# PF3D7_0607100 – MYND-type zinc finger protein, putative, Plasmodium falciparum

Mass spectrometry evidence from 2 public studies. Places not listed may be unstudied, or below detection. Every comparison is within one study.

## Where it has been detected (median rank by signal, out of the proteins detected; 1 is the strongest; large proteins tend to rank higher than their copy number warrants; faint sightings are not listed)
- stage V gametocytes — no. 1300 of 2300 (1 study)
- cultured cells — no. 1800 of 4100 (1 study)

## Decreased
- DPL deletion vs wild type, day 6, in Plasmodium falciparum IGP2 gametocytes in cultured human red blood cells: 3.6x (n=4)
- DPL deletion vs wild type, day 9, in Plasmodium falciparum IGP2 gametocytes in cultured human red blood cells: 5.7x (n=4)
- DPL deletion vs wild type, day 12, in Plasmodium falciparum IGP2 gametocytes in cultured human red blood cells: 5.8x (n=4)